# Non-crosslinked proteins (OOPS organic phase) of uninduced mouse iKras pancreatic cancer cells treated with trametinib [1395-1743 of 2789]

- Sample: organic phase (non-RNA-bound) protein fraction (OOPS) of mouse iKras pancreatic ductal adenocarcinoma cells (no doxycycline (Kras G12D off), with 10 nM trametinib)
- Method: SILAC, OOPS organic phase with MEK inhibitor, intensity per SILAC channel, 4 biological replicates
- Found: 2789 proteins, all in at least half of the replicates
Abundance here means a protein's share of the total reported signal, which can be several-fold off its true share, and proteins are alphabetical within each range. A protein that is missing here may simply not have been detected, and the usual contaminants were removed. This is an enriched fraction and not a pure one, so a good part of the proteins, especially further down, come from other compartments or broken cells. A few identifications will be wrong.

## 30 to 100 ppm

| gene name | protein | annotated in |
| --- | --- | --- |
| Acadsb | Short/branched chain specific acyl-CoA dehydrogenase, mitochondrial | mitochondrion |
| Add1 | Alpha-adducin | cytoplasm and cytoskeleton |
| Adrm1 | Proteasomal ubiquitin receptor ADRM1 | cytoplasm and nucleus |
| Akr1b7 | Aldo-keto reductase family 1 member B7 | cytoplasm |
| Alad | Delta-aminolevulinic acid dehydratase | cytoplasm and cytosol |
| Ampd2 | AMP deaminase 2 |  |
| Anp32b | Acidic leucine-rich nuclear phosphoprotein 32 family member B | nucleus |
| Ap1g1 | AP-1 complex subunit gamma-1 | Golgi and cytoplasmic vesicle |
| Ap3m1 | AP-3 complex subunit mu-1 | Golgi and cytoplasmic vesicle membrane |
| Apip | Methylthioribulose-1-phosphate dehydratase | cytoplasm |
| Arfgap2 | ADP-ribosylation factor GTPase-activating protein 2 | cytoplasm and Golgi |
| Arhgef1 | Rho guanine nucleotide exchange factor 1 | cytoplasm and membrane |
| Arl2 | ADP-ribosylation factor-like protein 2 | mitochondrion and cytoplasm |
| Aspscr1 | Tether containing UBX domain for GLUT4 | endomembrane system and endoplasmic reticulum |
| Atp13a1 | Endoplasmic reticulum transmembrane helix translocase | endoplasmic reticulum |
| Bcl2l13 | Bcl-2-like protein 13 | mitochondrion |
| Bid | BH3-interacting domain death agonist | cytoplasm and mitochondrion |
| Birc6 | Dual E2 ubiquitin-conjugating enzyme/E3 ubiquitin-protein ligase BIRC6 | Golgi and endosome |
| Blmh | Bleomycin hydrolase | cytoplasm and cytoplasmic granule |
| Bud31 | Protein BUD31 homolog | nucleus |
| Ca13 | Carbonic anhydrase 13 |  |
| Cbr1 | Carbonyl reductase [NADPH] 1 | cytoplasm |
| Ccdc22 | Coiled-coil domain-containing protein 22 | endosome and cytoplasm |
| Ccdc47 | PAT complex subunit CCDC47 | endoplasmic reticulum and rough endoplasmic reticulum membrane |
| Cdc42bpb | Serine/threonine-protein kinase MRCK beta | cytoplasm and cell membrane |
| Cers5 | Ceramide synthase 5 | endoplasmic reticulum |
| Cfdp1 | Craniofacial development protein 1 | chromosome and centromere |
| Cgn | Cingulin | cell junction and tight junction |
| Chmp5 | Charged multivesicular body protein 5 | cytoplasm and cytosol |
| Ckap5 | Cytoskeleton-associated protein 5 | cytoplasm and cytoskeleton |
| Clasp1 | CLIP-associating protein 1 | cytoplasm and cytoskeleton |
| Comtd1 | Catechol O-methyltransferase domain-containing protein 1 | membrane |
| Cotl1 | Coactosin-like protein | cytoplasm and cytoskeleton |
| Cpt1a | Carnitine O-palmitoyltransferase 1, liver isoform | mitochondrion |
| Csk | Tyrosine-protein kinase CSK | cytoplasm and cell membrane |
| Csrp2 | Cysteine and glycine-rich protein 2 | nucleus |
| Ctbp1 | C-terminal-binding protein 1 | cytoplasm and nucleus |
| Ctsh | Pro-cathepsin H | lysosome |
| Cuta | Protein CutA |  |
| Dap3 | Small ribosomal subunit protein mS29 | mitochondrion |
| Dctn4 | Dynactin subunit 4 | cytoplasm and cytoskeleton |
| Ddx18 | ATP-dependent RNA helicase DDX18 | nucleus and nucleolus |
| Ddx19a | ATP-dependent RNA helicase DDX19A | cytoplasm and nucleus |
| Dera | Deoxyribose-phosphate aldolase | cytoplasm and cytoplasmic granule |
| Dhrs1 | Dehydrogenase/reductase SDR family member 1 | endoplasmic reticulum |
| Dnajc8 | DnaJ homolog subfamily C member 8 | nucleus |
| Dsp | Desmoplakin | cell junction and desmosome |
| Dtymk | Thymidylate kinase |  |
| Dync1li2 | Cytoplasmic dynein 1 light intermediate chain 2 | cytoplasm and cytoskeleton |
| Dynlt1 | Dynein light chain Tctex-type 1 | Golgi and cytoplasm |
| Ebna1bp2 | Probable rRNA-processing protein EBP2 | nucleus and nucleolus |
| Eea1 | Early endosome antigen 1 | cytoplasm and early endosome membrane |
| Eif3h | Eukaryotic translation initiation factor 3 subunit H | cytoplasm |
| Elob | Elongin-B | nucleus |
| Emc1 | ER membrane protein complex subunit 1 | endoplasmic reticulum |
| Emc7 | Endoplasmic reticulum membrane protein complex subunit 7 | endoplasmic reticulum |
| Exosc4 | Exosome complex component RRP41 | cytoplasm and nucleus |
| Fbxo6 | F-box only protein 6 | cytoplasm |
| Ftsj3 | pre-rRNA 2'-O-ribose RNA methyltransferase FTSJ3 | nucleus and nucleolus |
| Gba1 | Lysosomal acid glucosylceramidase | lysosome |
| Gfpt1 | Glutamine--fructose-6-phosphate aminotransferase [isomerizing] 1 |  |
| Gm2a | Ganglioside GM2 activator | lysosome |
| Gpd1l | Glycerol-3-phosphate dehydrogenase 1-like protein | cytoplasm |
| Grcc10 | Protein C10 | cytoplasm |
| Gtf2i | General transcription factor II-I | cytoplasm and nucleus |
| Hgs | Hepatocyte growth factor-regulated tyrosine kinase substrate | cytoplasm and early endosome membrane |
| Hmgn1 | Non-histone chromosomal protein HMG-14 | nucleus and cytoplasm |
| Hnrnph2 | Heterogeneous nuclear ribonucleoprotein H2 | nucleus and nucleoplasm |
| Iah1 | Isoamyl acetate-hydrolyzing esterase 1 homolog |  |
| Igbp1 | Immunoglobulin-binding protein 1 | cytoplasm |
| Ilk | Scaffold protein ILK | cell junction and focal adhesion |
| Itga3 | Integrin alpha-3 | cell membrane and cell projection |
| Itgb4 | Integrin beta-4 | cell membrane and cell junction |
| Kpna3 | Importin subunit alpha-4 | cytoplasm and nucleus |
| Kras | GTPase KRas | cell membrane and endomembrane system |
| Lactb2 | Endoribonuclease LACTB2 | mitochondrion |
| Lancl1 | Glutathione S-transferase LANCL1 | cytoplasm and cell membrane |
| Lipa | Lysosomal acid lipase/cholesteryl ester hydrolase | lysosome |
| Lman2 | Vesicular integral-membrane protein VIP36 | Golgi |
| Lmf2 | Lipase maturation factor 2 | endoplasmic reticulum |
| Lsm2 | U6 snRNA-associated Sm-like protein LSm2 | nucleus |
| Luc7l2 | Putative RNA-binding protein Luc7-like 2 | nucleus and nucleoplasm |
| Magohb/Magoh | Protein mago nashi homolog 2 | nucleus |
| Map1s | Microtubule-associated protein 1S | nucleus and cytoplasm |
| Map7d1 | MAP7 domain-containing protein 1 | cytoplasm and cytoskeleton |
| Mapk14 | Mitogen-activated protein kinase 14 | cytoplasm and nucleus |
| Mavs | Mitochondrial antiviral-signaling protein | mitochondrion and peroxisome |
| Mcrip1 | Mapk-regulated corepressor-interacting protein 1 | nucleus and cytoplasm |
| Mecr | Enoyl-[acyl-carrier-protein] reductase, mitochondrial | mitochondrion |
| Metap2 | Methionine aminopeptidase 2 | cytoplasm |
| Mgst2 | Microsomal glutathione S-transferase 2 | endoplasmic reticulum and microsome membrane |
| Mindy1 | Ubiquitin carboxyl-terminal hydrolase MINDY-1 |  |
| Mlec | Malectin | endoplasmic reticulum |
| Mob1a | MOB kinase activator 1A |  |
| Mroh1 | Maestro heat-like repeat-containing protein family member 1 | lysosome |
| Mrpl24 | Large ribosomal subunit protein uL24m | mitochondrion |
| Mrpl28 | Large ribosomal subunit protein bL28m | mitochondrion |
| Mrpl46 | Large ribosomal subunit protein mL46 | mitochondrion |
| Mrps34 | Small ribosomal subunit protein mS34 | mitochondrion |
| Mrps9 | Small ribosomal subunit protein uS9m | mitochondrion |
| Myef2 | Myelin expression factor 2 | nucleus |
| Myo5c | Unconventional myosin-Va |  |
| Nampt | Nicotinamide phosphoribosyltransferase | nucleus and cytoplasm |
| Nat10 | RNA cytidine acetyltransferase | nucleus and nucleolus |
| Naxd | ATP-dependent (S)-NAD(P)H-hydrate dehydratase | mitochondrion |
| Nceh1 | Neutral cholesterol ester hydrolase 1 | cell membrane and microsome |
| Ndufa12 | NADH dehydrogenase [ubiquinone] 1 alpha subcomplex subunit 12 | mitochondrion |
| Ndufa13 | NADH dehydrogenase [ubiquinone] 1 alpha subcomplex subunit 13 | mitochondrion and nucleus |
| Ndufb9 | NADH dehydrogenase [ubiquinone] 1 beta subcomplex subunit 9 | mitochondrion |
| Ndufs6 | NADH dehydrogenase [ubiquinone] iron-sulfur protein 6, mitochondrial | mitochondrion |
| Ndufs7 | NADH dehydrogenase [ubiquinone] iron-sulfur protein 7, mitochondrial | mitochondrion |
| Ndufs8 | NADH dehydrogenase [ubiquinone] iron-sulfur protein 8, mitochondrial | mitochondrion |
| Nfu1 | NFU1 iron-sulfur cluster scaffold homolog, mitochondrial | mitochondrion and cytoplasm |
| Nhp2 | H/ACA ribonucleoprotein complex subunit 2 | nucleus and nucleolus |
| Nifk | MKI67 FHA domain-interacting nucleolar phosphoprotein | nucleus and nucleolus |
| Nln | Neurolysin, mitochondrial | mitochondrion and cytoplasm |
| Nomo1 | BOS complex subunit NOMO1 | endoplasmic reticulum |
| Nsf | Vesicle-fusing ATPase | cytoplasm |
| Nup214 | Nuclear pore complex protein Nup214 | nucleus and nuclear pore complex |
| Nup50 | Nuclear pore complex protein Nup50 | nucleus and nuclear pore complex |
| Oasl1 | 2'-5'-oligoadenylate synthase-like protein 1 | nucleus and nucleolus |
| Oga | Protein O-GlcNAcase | cytoplasm and nucleus |
| Oxsr1 | Serine/threonine-protein kinase OSR1 | cytoplasm |
| Parp3 | Protein mono-ADP-ribosyltransferase PARP3 | nucleus and chromosome |
| Pbdc1 | Protein PBDC1 |  |
| Pcmt1 | Protein-L-isoaspartate(D-aspartate) O-methyltransferase | cytoplasm and cytosol |
| Pdcl3 | Phosducin-like protein 3 | cytoplasm and perinuclear region |
| Pds5a | Sister chromatid cohesion protein PDS5 homolog A | nucleus |
| Pef1 | Peflin | cytoplasm and endoplasmic reticulum |
| Pfdn1 | Prefoldin subunit 1 |  |
| Pfkp | ATP-dependent 6-phosphofructokinase, platelet type | cytoplasm |
| Pgm1 | Phosphoglucomutase-1 | cytoplasm |
| Phpt1 | 14 kDa phosphohistidine phosphatase | cytoplasm |
| Pitpnb | Phosphatidylinositol transfer protein beta isoform | Golgi and endoplasmic reticulum |
| Pklr | Pyruvate kinase PKLR |  |
| Ppic | Peptidyl-prolyl cis-trans isomerase C | cytoplasm |
| Ppil1 | Peptidyl-prolyl cis-trans isomerase-like 1 | nucleus |
| Ppp6r3 | Serine/threonine-protein phosphatase 6 regulatory subunit 3 | cytoplasm and nucleus |
| Prpf31 | U4/U6 small nuclear ribonucleoprotein Prp31 | nucleus and cajal body |
| Prrc2a | Protein PRRC2A | cytoplasm and nucleus |
| Psme3 | Proteasome activator complex subunit 3 | nucleus and cytoplasm |
| Ptgr1 | Prostaglandin reductase 1 | cytoplasm |
| Ptk2 | Focal adhesion kinase 1 | cell junction and focal adhesion |
| Pum3 | Pumilio homolog 3 | nucleus and nucleolus |
| Rala | Ras-related protein Ral-A | cell membrane and cleavage furrow |
| Rap1gds1 | Rap1 GTPase-GDP dissociation stimulator 1 | cytoplasm and cytosol |
| Rbbp9 | Serine hydrolase RBBP9 |  |
| Rcc1 | Regulator of chromosome condensation | nucleus and chromosome |
| Rrm1 | Ribonucleoside-diphosphate reductase large subunit | cytoplasm |
| Rrp12 | RRP12-like protein | nucleus and nucleolus |
| Rrs1 | Ribosome biogenesis regulatory protein homolog | nucleus and nucleolus |
| S100a1 | Protein S100-A1 | cytoplasm and sarcoplasmic reticulum |
| Scp2 | Sterol carrier protein 2 | cytoplasm and peroxisome |
| Scrib | Protein scribble homolog | cell membrane and cell junction |
| Setd3 | Actin-histidine N-methyltransferase | cytoplasm and nucleus |
| Sf3b5 | Splicing factor 3B subunit 5 | nucleus |
| Smu1 | WD40 repeat-containing protein SMU1 | cytoplasm and nucleus |
| Snrpd2 | Small nuclear ribonucleoprotein Sm D2 | cytoplasm and cytosol |
| Snrpg | Small nuclear ribonucleoprotein G | cytoplasm and cytosol |
| Spag9 | C-Jun-amino-terminal kinase-interacting protein 4 | cytoplasm and perinuclear region |
| Srsf11 | Serine and arginine-rich splicing factor 11 |  |
| Stk3 | Serine/threonine-protein kinase 3 | cytoplasm and nucleus |
| Stx5 | Syntaxin-5 | endoplasmic reticulum and Golgi |
| Stx7 | Syntaxin-7 | early endosome membrane |
| Sympk | Symplekin | cytoplasm and cytoskeleton |
| Timm8b | Mitochondrial import inner membrane translocase subunit Tim8 B | mitochondrion |
| Tkfc | Triokinase/FMN cyclase |  |
| Tm9sf4 | Transmembrane 9 superfamily member 4 | membrane and Golgi |
| Tollip | Toll-interacting protein | cytoplasm and endosome |
| Top2a | DNA topoisomerase 2-alpha | cytoplasm and nucleus |
| Tor1aip1 | Torsin-1A-interacting protein 1 | nucleus |
| Trip12 | E3 ubiquitin-protein ligase TRIP12 | nucleus and nucleoplasm |
| Tsr1 | Pre-rRNA-processing protein TSR1 homolog | nucleus and nucleolus |
| Txndc12 | Thioredoxin domain-containing protein 12 | endoplasmic reticulum |
| Ubqln4 | Ubiquilin-4 | nucleus and cytoplasm |
| Uchl1 | Ubiquitin carboxyl-terminal hydrolase isozyme L1 | cytoplasm and endoplasmic reticulum |
| Uchl5 | Ubiquitin carboxyl-terminal hydrolase isozyme L5 | cytoplasm and nucleus |
| Ufc1 | Ubiquitin-fold modifier-conjugating enzyme 1 |  |
| Ugt1a6/Ugt1a9 | UDP-glucuronosyltransferase 1A6 | microsome and endoplasmic reticulum |
| Uqcr10 | Cytochrome b-c1 complex subunit 9 | mitochondrion |
| Uqcrq | Cytochrome b-c1 complex subunit 8 | mitochondrion |
| Usp15 | Ubiquitin carboxyl-terminal hydrolase 15 | cytoplasm and nucleus |
| Vrk1 | Serine/threonine-protein kinase VRK1 | nucleus and cytoplasm |
| Vta1 | Vacuolar protein sorting-associated protein VTA1 homolog | cytoplasm and endosome membrane |
| Wbp11 | WW domain-binding protein 11 | nucleus and cytoplasm |
| Xrcc6 | X-ray repair cross-complementing protein 6 | nucleus and chromosome |

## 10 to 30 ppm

| gene | description | annotated in |
| --- | --- | --- |
| Abca1/Abca7 | Phospholipid-transporting ATPase ABCA1 | cell membrane and endosome |
| Ano6 | Anoctamin-6 | cell membrane |
| Anp32a | Acidic leucine-rich nuclear phosphoprotein 32 family member A | nucleus and cytoplasm |
| Ap3b1 | AP-3 complex subunit beta-1 | cytoplasmic vesicle and clathrin-coated vesicle membrane |
| Arfgef1 | Brefeldin A-inhibited guanine nucleotide-exchange protein 1 | cytoplasm and perinuclear region |
| Arl6ip5 | PRA1 family protein 3 | endoplasmic reticulum and cell membrane |
| Atp6v0a1 | V-type proton ATPase 116 kDa subunit a 1 | cytoplasmic vesicle and clathrin-coated vesicle membrane |
| Atxn2l | Ataxin-2-like protein | membrane and cytoplasm |
| Bax | Apoptosis regulator BAX | mitochondrion and cytoplasm |
| Bcas2 | Pre-mRNA-splicing factor SPF27 | nucleus and nucleolus |
| Bola2 | BolA-like protein 2 | cytoplasm and nucleus |
| Bpgm | Bisphosphoglycerate mutase |  |
| Brix1 | Ribosome biogenesis protein BRX1 homolog | nucleus and nucleolus |
| Ccar1 | Cell division cycle and apoptosis regulator protein 1 | cytoplasm and perinuclear region |
| Ccdc43 | Coiled-coil domain-containing protein 43 |  |
| Cdh2 | Cadherin-2 | cell membrane and sarcolemma |
| Cdk4 | Cyclin-dependent kinase 4 | cytoplasm and nucleus |
| Cdkn2b | Cyclin-dependent kinase 4 inhibitor B |  |
| Cldn18 | Claudin-18 | cell junction and tight junction |
| Clint1 | Clathrin interactor 1 | cytoplasm and perinuclear region |
| Clip1 | CAP-Gly domain-containing linker protein 1 | cytoplasm and cytoskeleton |
| Cluh | Clustered mitochondria protein homolog | cytoplasm and cytoplasmic granule |
| Cops5 | COP9 signalosome complex subunit 5 | cytoplasm and cytosol |
| Cox6a1 | Cytochrome c oxidase subunit 6A1, mitochondrial | mitochondrion |
| Cpt2 | Carnitine O-palmitoyltransferase 2, mitochondrial | mitochondrion |
| Ctbp2 | C-terminal-binding protein 2 | nucleus and synapse |
| Ctnnbl1 | Beta-catenin-like protein 1 | nucleus |
| Cxadr | Coxsackievirus and adenovirus receptor homolog | cell membrane and basolateral cell membrane |
| Dcakd | Dephospho-CoA kinase domain-containing protein |  |
| Dcun1d1 | DCN1-like protein 1 | nucleus and cytoplasm |
| Ddah1 | N(G),N(G)-dimethylarginine dimethylaminohydrolase 1 |  |
| Dhx36 | ATP-dependent DNA/RNA helicase DHX36 | nucleus and cytoplasm |
| Diaph1 | Protein diaphanous homolog 1 | cell membrane and cell projection |
| Dnajc13 | DnaJ heat shock protein family (Hsp40) member C13 |  |
| Dnajc2 | DnaJ homolog subfamily C member 2 | nucleus and cytoplasm |
| Dnmt1 | DNA (cytosine-5)-methyltransferase 1 | nucleus and cytoplasm |
| Dpf2 | Zinc finger protein ubi-d4 | nucleus and cytoplasm |
| Ecpas | Proteasome adapter and scaffold protein ECM29 | endoplasmic reticulum and endosome |
| Efl1 | Elongation factor-like GTPase 1 |  |
| Eif1ax/Eif1a | Eukaryotic translation initiation factor 1A, X-chromosomal | cytoplasm |
| Eif4e2 | Eukaryotic translation initiation factor 4E type 2 | cytoplasm and p-body |
| Emc8 | ER membrane protein complex subunit 8 | endoplasmic reticulum |
| Ephx1 | Epoxide hydrolase 1 | microsome membrane and endoplasmic reticulum |
| Fads3 | Fatty acid desaturase 3 | endoplasmic reticulum |
| FAM120A | Constitutive coactivator of PPAR-gamma-like protein 1 | cytoplasm and cell membrane |
| Fam98b | Protein FAM98B | nucleus and cytoplasm |
| Fhl3 | Four and a half LIM domains protein 3 | nucleus and cytoplasm |
| Flot1 | Flotillin-1 | cell membrane and endosome |
| Gmppb | Mannose-1-phosphate guanylyltransferase catalytic subunit beta | cytoplasm |
| Gnl3 | Guanine nucleotide-binding protein-like 3 | nucleus and nucleolus |
| Hdhd2 | Haloacid dehalogenase-like hydrolase domain-containing protein 2 |  |
| Hmbs | Porphobilinogen deaminase | cytoplasm and cytosol |
| Hmga2 | High mobility group protein HMGI-C | nucleus |
| Iars2 | Isoleucine--tRNA ligase, mitochondrial | mitochondrion |
| Igf2bp2 | Insulin-like growth factor 2 mRNA-binding protein 2 | nucleus and cytoplasm |
| Iqgap2 | Ras GTPase-activating-like protein IQGAP2 |  |
| Junb | Transcription factor JunB | nucleus |
| Kdsr | 3-ketodihydrosphingosine reductase | endoplasmic reticulum |
| Klc4 | Kinesin light chain 4 | cytoplasm and cytoskeleton |
| Lig1 | DNA ligase |  |
| Lrpap1 | Alpha-2-macroglobulin receptor-associated protein | rough endoplasmic reticulum lumen and endoplasmic reticulum |
| Mak16 | Protein MAK16 homolog | nucleus and nucleolus |
| Mia2 | Melanoma inhibitory activity protein 2 | endoplasmic reticulum |
| Micu2 | Calcium uptake protein 2, mitochondrial | mitochondrion |
| Mmgt1 | ER membrane protein complex subunit 5 | endoplasmic reticulum and Golgi |
| Mrpl10 | Large ribosomal subunit protein uL10m | mitochondrion |
| Mrpl14 | Large ribosomal subunit protein uL14m | mitochondrion |
| Mrpl39 | Large ribosomal subunit protein mL39 | mitochondrion |
| Mrpl4 | Large ribosomal subunit protein uL4m | mitochondrion |
| Mrpl45 | Large ribosomal subunit protein mL45 | mitochondrion |
| Mrpl49 | Large ribosomal subunit protein mL49 | mitochondrion |
| Msto1 | Protein misato homolog 1 | mitochondrion and cytoplasm |
| Mtx1 | Metaxin-1 | mitochondrion |
| Mtx2 | Metaxin-2 | mitochondrion |
| Mvd | Diphosphomevalonate decarboxylase | cytoplasm |
| Naa50 | N-alpha-acetyltransferase 50 | cytoplasm and nucleus |
| Ncam1 | Neural cell adhesion molecule 1 | cell membrane |
| Nherf2 | Na(+)/H(+) exchange regulatory cofactor NHE-RF2 | endomembrane system and nucleus |
| Nif3l1 | NIF3-like protein 1 | cytoplasm and nucleus |
| Nisch | Nischarin | cell membrane and cytoplasm |
| Ntmt1 | N-terminal Xaa-Pro-Lys N-methyltransferase 1 | nucleus |
| Nudcd2 | NudC domain-containing protein 2 | chromosome and centromere |
| Nudt2 | Bis(5'-nucleosyl)-tetraphosphatase [asymmetrical] |  |
| Nudt5 | ADP-sugar pyrophosphatase | nucleus |
| Nup133 | Nuclear pore complex protein Nup133 | nucleus and nuclear pore complex |
| Nup155 | Nuclear pore complex protein Nup155 | nucleus and nuclear pore complex |
| Nup188 | Nucleoporin NUP188 | nucleus and nuclear pore complex |
| Nup62 | Nuclear pore glycoprotein p62 | nucleus and nuclear pore complex |
| Opa1 | Dynamin-like GTPase OPA1, mitochondrial | mitochondrion |
| P4ha1 | Prolyl 4-hydroxylase subunit alpha-1 | endoplasmic reticulum |
| Papola | Poly(A) polymerase alpha | nucleus |
| Pawr | PRKC apoptosis WT1 regulator protein | cytoplasm and nucleus |
| Pcyox1l | Prenylcysteine oxidase 1-like | secreted |
| Pdcd10 | Programmed cell death protein 10 | cytoplasm and Golgi |
| Pelp1 | Proline-, glutamic acid- and leucine-rich protein 1 | nucleus and nucleolus |
| Pgp | Glycerol-3-phosphate phosphatase |  |
| Plbd2 | Putative phospholipase B-like 2 | lysosome |
| Plrg1 | Pleiotropic regulator 1 | nucleus |
| Polr1c | DNA-directed RNA polymerases I and III subunit RPAC1 | nucleus and cytoplasm |
| Polr2c | DNA-directed RNA polymerase II subunit RPB3 | nucleus |
| Ppan | Suppressor of SWI4 1 homolog | nucleus and nucleolus |
| Ppip5k2 | Inositol hexakisphosphate and diphosphoinositol-pentakisphosphate kinase 2 | cytoplasm and cytosol |
| Ppp4r2 | Serine/threonine-protein phosphatase 4 regulatory subunit 2 | cytoplasm and cytoskeleton |
| Ppp4r3a | Serine/threonine-protein phosphatase 4 regulatory subunit 3A | cytoplasm and cytoskeleton |
| Prkra | Interferon-inducible double-stranded RNA-dependent protein kinase activator A | cytoplasm and perinuclear region |
| Prmt5 | Protein arginine N-methyltransferase 5 | cytoplasm and nucleus |
| Prrc2c | Protein PRRC2C | cytoplasm and stress granule |
| Psmg1 | Proteasome assembly chaperone 1 | cytoplasm and endoplasmic reticulum |
| Ptcd3 | Small ribosomal subunit protein mS39 | mitochondrion |
| Ptges2 | Prostaglandin E synthase 2 | Golgi and nucleus |
| Ptpn23 | Tyrosine-protein phosphatase non-receptor type 23 | nucleus and cytoplasm |
| Ptrh1 | Probable peptidyl-tRNA hydrolase |  |
| Rae1 | mRNA export factor | cytoplasm and nucleus |
| Rbm28 | RNA-binding protein 28 | nucleus and nucleolus |
| Rbp1 | Retinol-binding protein 1 | cytoplasm and lipid droplet |
| Relch | RAB11-binding protein RELCH | recycling endosome and Golgi |
| Rnmt | mRNA cap guanine-N(7) methyltransferase | nucleus |
| Rpa2 | Replication protein A 32 kDa subunit | nucleus and pml body |
| Rpl7l1 | Large ribosomal subunit protein uL30-like 1 |  |
| Rprd1b | Regulation of nuclear pre-mRNA domain-containing protein 1B | nucleus |
| Rras2 | Ras-related protein R-Ras2 | cell membrane and Golgi |
| Rrp15 | RRP15-like protein |  |
| S100a16 | Protein S100-A16 | nucleus and nucleolus |
| Samm50 | Sorting and assembly machinery component 50 homolog | mitochondrion and cytoplasm |
| Sec16a | Protein transport protein Sec16A | endoplasmic reticulum and Golgi |
| Selenof | Selenoprotein F | endoplasmic reticulum |
| Serpinb8 | Serpin B8 | cytoplasm |
| Sf3b6 | Splicing factor 3B subunit 6 | nucleus |
| Shoc2 | Leucine-rich repeat protein SHOC-2 | cytoplasm and nucleus |
| Shtn1 | Shootin-1 | perikaryon and cell projection |
| Snap47 | Synaptosomal-associated protein 47 | endomembrane system and cytoplasm |
| Snx6 | Sorting nexin-6 | early endosome membrane and cytoplasmic vesicle |
| Soat1 | Sterol O-acyltransferase 1 | endoplasmic reticulum |
| Srp72 | Signal recognition particle subunit SRP72 |  |
| Ssrp1 | FACT complex subunit SSRP1 | nucleus and chromosome |
| Stam2 | Signal transducing adapter molecule 2 | cytoplasm and early endosome membrane |
| Sumo1 | Small ubiquitin-related modifier 1 | nucleus and cytoplasm |
| Sun2 | SUN domain-containing protein 2 | nucleus and endosome membrane |
| Supt4h1b/Supt4h1a | Transcription elongation factor SPT4-B | nucleus |
| Supt6h | Transcription elongation factor SPT6 | nucleus |
| Szrd1 | SUZ RNA-binding domain-containing |  |
| Thoc2 | THO complex subunit 2 | nucleus and cytoplasm |
| Timm9 | Mitochondrial import inner membrane translocase subunit Tim9 | mitochondrion |
| Tnfaip8 | Tumor necrosis factor alpha-induced protein 8 | cytoplasm |
| Tom1 | Target of Myb1 membrane trafficking protein | cytoplasm and endosome membrane |
| Tom1l2 | TOM1-like protein 2 |  |
| Tomm22 | Mitochondrial import receptor subunit TOM22 homolog | mitochondrion |
| Tpp1 | Tripeptidyl-peptidase 1 | lysosome and melanosome |
| Trappc3 | Trafficking protein particle complex subunit 3 | Golgi and endoplasmic reticulum |
| Trim33 | E3 ubiquitin-protein ligase TRIM33 | nucleus |
| Trmt1l | tRNA (guanine(27)-N(2))-dimethyltransferase | nucleus and nucleolus |
| Tsfm | Elongation factor Ts, mitochondrial | mitochondrion |
| Tubg2/Tubg1 | Tubulin gamma-2 chain | cytoplasm and cytoskeleton |
| Uba6 | Ubiquitin-like modifier-activating enzyme 6 |  |
| Ubap2 | Ubiquitin-associated protein 2 | nucleus and chromosome |
| Usp39 | Ubiquitin carboxyl-terminal hydrolase 39 | nucleus |
| Vill | Villin-like protein |  |
| Wdr26 | WD repeat-containing protein 26 | cytoplasm and nucleus |
| Yap1 | Transcriptional coactivator YAP1 | cytoplasm and nucleus |
| Ythdf3 | YTH domain-containing family protein 3 | cytoplasm and cytosol |
| Znf622 | Cytoplasmic 60S subunit biogenesis factor ZNF622 | cytoplasm and nucleus |
| Znrd2 | Protein ZNRD2 | cytoplasm |
| Zpr1 | Zinc finger protein ZPR1 | nucleus and cytoplasm |